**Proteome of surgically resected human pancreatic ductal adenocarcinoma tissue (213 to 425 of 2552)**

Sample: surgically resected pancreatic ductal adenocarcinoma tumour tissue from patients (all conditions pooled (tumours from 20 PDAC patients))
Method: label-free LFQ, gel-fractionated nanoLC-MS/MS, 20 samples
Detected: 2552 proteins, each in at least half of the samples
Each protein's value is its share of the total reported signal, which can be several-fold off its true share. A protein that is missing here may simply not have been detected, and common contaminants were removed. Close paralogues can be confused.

Gene	Description	Abundance (ppm)	Seen in
GNAI2/GNAT2	Guanine nucleotide-binding protein G(i) subunit alpha-2	540	20/20
SERPINF1	Pigment epithelium-derived factor	540	19/20
MYOF/ACAT1	Myoferlin	530	20/20
ACTR2	Actin-related protein 2	530	20/20
EFEMP1	EGF-containing fibulin-like extracellular matrix protein 1	530	20/20
RAC1	Ras-related C3 botulinum toxin substrate 1	520	20/20
ITIH2	Inter-alpha-trypsin inhibitor heavy chain H2	510	20/20
MIF	Macrophage migration inhibitory factor	510	20/20
RNH1	Ribonuclease inhibitor	510	20/20
ATP1A1/ATP1A3/ATP1A2/…	Sodium/potassium-transporting ATPase subunit alpha-1	510	20/20
CTSB	Cathepsin B	500	20/20
XRCC5	X-ray repair cross-complementing protein 5	500	20/20
YWHAH	14-3-3 protein eta	500	20/20
PLS3	Plastin-3	500	20/20
VAT1	Synaptic vesicle membrane protein VAT-1 homolog	500	20/20
SERPINC1	Antithrombin-III	500	20/20
RHOA	Transforming protein RhoA	500	20/20
IDH1	Isocitrate dehydrogenase [NADP] cytoplasmic	500	20/20
LYZ	Lysozyme C	500	20/20
AEBP1	Adipocyte enhancer-binding protein 1	490	20/20
TXNDC5	Thioredoxin domain-containing protein 5	490	20/20
F13A1	Coagulation factor XIII A chain	490	20/20
FBLN2	Fibulin-2	490	20/20
HNRNPM	Heterogeneous nuclear ribonucleoprotein M	480	20/20
DPYSL2	Dihydropyrimidinase-related protein 2	480	20/20
SFN	14-3-3 protein sigma	480	20/20
LMNB1	Lamin-B1	480	20/20
ALDH2	Aldehyde dehydrogenase, mitochondrial	480	20/20
APOH	Beta-2-glycoprotein 1	480	20/20
HNRNPA3	Heterogeneous nuclear ribonucleoprotein A3	480	20/20
ARHGDIB	Rho GDP-dissociation inhibitor 2	470	20/20
CAPZA1	F-actin-capping protein subunit alpha-1	470	20/20
GLUD1	Glutamate dehydrogenase 1, mitochondrial	470	20/20
ARPC2	Actin-related protein 2/3 complex subunit 2	460	20/20
IGKV3-20	Immunoglobulin kappa variable 3-20	460	20/20
A1BG	Alpha-1B-glycoprotein	460	20/20
CA1	Carbonic anhydrase 1	460	19/20
APOB	Apolipoprotein B-100	450	20/20
SEPTIN2	Septin-2	450	20/20
ARPC4	Actin-related protein 2/3 complex subunit 4	450	20/20
LGALS3BP	Galectin-3-binding protein	450	20/20
PYGB	Glycogen phosphorylase, brain form	440	20/20
PSME1	Proteasome activator complex subunit 1	440	20/20
LDHB	L-lactate dehydrogenase B chain	440	20/20
ARF1/ARF3	ADP-ribosylation factor 1	440	20/20
RACK1	Small ribosomal subunit protein RACK1	430	20/20
KNG1	Kininogen-1	430	20/20
ACO2	Aconitate hydratase, mitochondrial	430	20/20
LAMC1	Laminin subunit gamma-1	430	20/20
LAP3	Cytosol aminopeptidase	430	20/20
GSTO1	Glutathione S-transferase omega-1	420	19/20
SEPTIN7/SEPTIN14	Septin-7	420	20/20
HNRNPH1	Heterogeneous nuclear ribonucleoprotein H	420	20/20
OGN	Mimecan	420	20/20
DPT	Dermatopontin	420	19/20
PDCD6IP	Programmed cell death 6-interacting protein	420	20/20
TNC	Tenascin	420	20/20
MDH1	Malate dehydrogenase, cytoplasmic	410	20/20
HNRNPU	Heterogeneous nuclear ribonucleoprotein U	410	20/20
COPB2	Coatomer subunit beta'	410	20/20
NCL	Nucleolin	410	20/20
TTR	Transthyretin	410	20/20
NPM1	Nucleophosmin	400	20/20
PGM1	Phosphoglucomutase-1	400	20/20
ARPC1B	Actin-related protein 2/3 complex subunit 1B	400	20/20
RAN	GTP-binding nuclear protein Ran	400	20/20
PTMA	Prothymosin alpha	400	20/20
CA2	Carbonic anhydrase 2	390	20/20
VDAC2	Non-selective voltage-gated ion channel VDAC2	390	20/20
ARPC3	Actin-related protein 2/3 complex subunit 3	390	20/20
CAT	Catalase	390	20/20
YWHAQ	14-3-3 protein theta	390	20/20
LAMB1	Laminin subunit beta-1	390	20/20
PDLIM5	PDZ and LIM domain protein 5	390	20/20
CAPN1	Calpain-1 catalytic subunit	380	20/20
ERO1A	ERO1-like protein alpha	380	20/20
STAT1	Signal transducer and activator of transcription 1-alpha/beta	380	20/20
VTN	Vitronectin	380	20/20
TUFM	Elongation factor Tu, mitochondrial	380	20/20
PGD	6-phosphogluconate dehydrogenase, decarboxylating	380	20/20
AHSG	Alpha-2-HS-glycoprotein	370	20/20
AKR1A1	Aldo-keto reductase family 1 member A1	370	20/20
SERPING1	Plasma protease C1 inhibitor	370	20/20
COMP	Cartilage oligomeric matrix protein	370	20/20
CBR1	Carbonyl reductase [NADPH] 1	370	20/20
LCN2	Neutrophil gelatinase-associated lipocalin	370	19/20
EEF1D	Elongation factor 1-delta	360	20/20
NNMT	Nicotinamide N-methyltransferase	360	19/20
MYL12A/MYL12B	Myosin regulatory light chain 12A	360	20/20
IGHV7-4-1	Immunoglobulin alpha-2 heavy chain	360	20/20
PRDX3	Thioredoxin-dependent peroxide reductase, mitochondrial	360	20/20
HLA-B	HLA class I histocompatibility antigen, B alpha chain	360	20/20
CNN2	Calponin-2	350	20/20
POTEE/POTEF	POTE ankyrin domain family member E	350	20/20
TMED10	Transmembrane emp24 domain-containing protein 10	350	20/20
SERPINB6	Serpin B6	350	20/20
COL4A2	Collagen alpha-2(IV) chain	350	20/20
EIF5A/EIF5AL1/EIF5A2	Eukaryotic translation initiation factor 5A-1	350	20/20
LGALS4	Galectin-4	350	19/20
TPP1	Tripeptidyl-peptidase 1	350	20/20
RAB7A	Ras-related protein Rab-7a	350	20/20
XRCC6	X-ray repair cross-complementing protein 6	340	20/20
HSPE1	10 kDa heat shock protein, mitochondrial	340	20/20
PHB1	Prohibitin 1	340	20/20
BLVRB	Flavin reductase (NADPH)	340	20/20
CRYZ	Quinone oxidoreductase	340	20/20
ACADVL	Very long-chain specific acyl-CoA dehydrogenase, mitochondrial	340	20/20
UQCRC2	Cytochrome b-c1 complex subunit 2, mitochondrial	340	20/20
PRDX5	Peroxiredoxin-5, mitochondrial	340	20/20
HADHA	Trifunctional enzyme subunit alpha, mitochondrial	330	20/20
HLA-DRB1	HLA class II histocompatibility antigen, DRB1 beta chain	330	20/20
CAPNS1	Calpain small subunit 1	330	19/20
ITIH1	Inter-alpha-trypsin inhibitor heavy chain H1	330	20/20
PDLIM7	PDZ and LIM domain protein 7	330	20/20
RAB14	Ras-related protein Rab-14	320	20/20
LTA4H	Leukotriene A-4 hydrolase	320	20/20
SND1	Staphylococcal nuclease domain-containing protein 1	320	20/20
PRDX4	Peroxiredoxin-4	320	20/20
HNRNPL	Heterogeneous nuclear ribonucleoprotein L	320	20/20
SFPQ	Splicing factor, proline- and glutamine-rich	320	20/20
UQCRC1	Cytochrome b-c1 complex subunit 1, mitochondrial	320	20/20
RAB6A	Ras-related protein Rab-6A	320	20/20
HNRNPD	Heterogeneous nuclear ribonucleoprotein D0	310	20/20
CTTN	Src substrate cortactin	310	20/20
SEPTIN11	Septin-11	310	20/20
DSTN	Destrin	310	20/20
DEFA3/DEFA1	Neutrophil defensin 3	310	18/20
FSCN1	Fascin	310	20/20
ITGB1	Integrin beta-1	310	20/20
NID1	Nidogen-1	310	20/20
S100A4	Protein S100-A4	300	20/20
AHCY	Adenosylhomocysteinase	300	20/20
LPP	Lipoma-preferred partner	300	20/20
COL4A1	Collagen alpha-1(IV) chain	300	20/20
WARS1	Tryptophan--tRNA ligase, cytoplasmic	300	20/20
ANXA11	Annexin A11	300	20/20
PPA1	Inorganic pyrophosphatase	300	20/20
PDLIM1	PDZ and LIM domain protein 1	290	20/20
IGKV2-40/IGKV2D-40	Immunoglobulin kappa variable 2-40	290	19/20
NPEPPS/NPEPPSL1	Puromycin-sensitive aminopeptidase	290	20/20
CYCS	Cytochrome c	290	20/20
PML	Protein PML	290	20/20
MT-CO2	Cytochrome c oxidase subunit 2	290	20/20
PLG/PLGLA/PLGLB1	Plasminogen	290	20/20
HDLBP	Vigilin	290	20/20
LMAN1	Protein ERGIC-53	280	20/20
APOE	Apolipoprotein E	280	20/20
FBLN5	Fibulin-5	280	20/20
RPS12	Small ribosomal subunit protein eS12	280	20/20
CNN1	Calponin-1	280	20/20
GOT2	Aspartate aminotransferase, mitochondrial	280	20/20
PLIN3	Perilipin-3	280	20/20
CS	Citrate synthase, mitochondrial	280	20/20
RAP1B/RAP1BL	Ras-related protein Rap-1b	280	20/20
DDX39B	Spliceosome RNA helicase DDX39B	280	20/20
CORO1A	Coronin-1A	280	20/20
RAB2A	Ras-related protein Rab-2A	280	20/20
COPB1	Coatomer subunit beta	280	20/20
MFAP2	Microfibrillar-associated protein 2	280	20/20
CCT8	T-complex protein 1 subunit theta	280	20/20
GNB1/GNB3	Guanine nucleotide-binding protein G(I)/G(S)/G(T) subunit beta-1	270	20/20
CNDP2	Cytosolic non-specific dipeptidase	270	20/20
CLIC4	Chloride intracellular channel protein 4	270	19/20
PRKDC	DNA-dependent protein kinase catalytic subunit	270	20/20
MUC5AC	Mucin-5AC	270	17/20
B2M	Beta-2-microglobulin	270	20/20
GPX1	Glutathione peroxidase 1	270	20/20
PSMA6	Proteasome subunit alpha type-6	270	20/20
IMMT	MICOS complex subunit MIC60	270	20/20
JCHAIN	Immunoglobulin J chain	270	20/20
RPS3	Small ribosomal subunit protein uS3	260	20/20
PDLIM3	PDZ and LIM domain protein 3	260	20/20
PSME2	Proteasome activator complex subunit 2	260	20/20
JUP	Junction plakoglobin	260	20/20
PRKCSH	Glucosidase 2 subunit beta	260	20/20
CALU	Calumenin	260	20/20
DHX9	ATP-dependent RNA helicase A	260	20/20
FABP5	Fatty acid-binding protein 5	260	20/20
ADH1B	All-trans-retinol dehydrogenase [NAD(+)] ADH1B	260	20/20
SEC22B	Vesicle-trafficking protein SEC22b	260	20/20
PIGR	Polymeric immunoglobulin receptor	260	20/20
SRSF3	Serine/arginine-rich splicing factor 3	260	19/20
TXN	Thioredoxin	260	20/20
RAB5C	Ras-related protein Rab-5C	260	20/20
MACROH2A1	Core histone macro-H2A.1	250	20/20
COPA	Coatomer subunit alpha	250	20/20
COTL1	Coactosin-like protein	250	20/20
RTN4	Reticulon-4	250	20/20
HNRNPR	Heterogeneous nuclear ribonucleoprotein R	250	20/20
C1QC	Complement C1q subcomponent subunit C	250	20/20
AZU1	Azurocidin	250	19/20
PSMA5	Proteasome subunit alpha type-5	250	20/20
NAMPT	Nicotinamide phosphoribosyltransferase	250	20/20
COPG1	Coatomer subunit gamma-1	240	20/20
CAPN2	Calpain-2 catalytic subunit	240	20/20
LXN	Latexin	240	19/20
CMPK1	UMP-CMP kinase	240	20/20
C4BPA	C4b-binding protein alpha chain	240	20/20
ITGB2	Integrin beta-2	240	20/20
SAMHD1	Deoxynucleoside triphosphate triphosphohydrolase SAMHD1	240	20/20
RAB10	Ras-related protein Rab-10	240	20/20
ZYX	Zyxin	240	20/20
THY1	Thy-1 membrane glycoprotein	240	19/20
AP2B1	AP-2 complex subunit beta	240	20/20
RPS3A	Small ribosomal subunit protein eS1	240	20/20
G6PD	Glucose-6-phosphate 1-dehydrogenase	240	20/20
SRI	Sorcin	240	20/20
HNRNPC/HNRNPCL1/HNRNPCL2/…	Heterogeneous nuclear ribonucleoproteins C1/C2	240	20/20
DDX17	Probable ATP-dependent RNA helicase DDX17	240	20/20
ELANE	Neutrophil elastase	240	20/20
HINT1	Adenosine 5'-monophosphoramidase HINT1	230	20/20
NID2	Nidogen-2	230	20/20
LRP1	Prolow-density lipoprotein receptor-related protein 1	230	20/20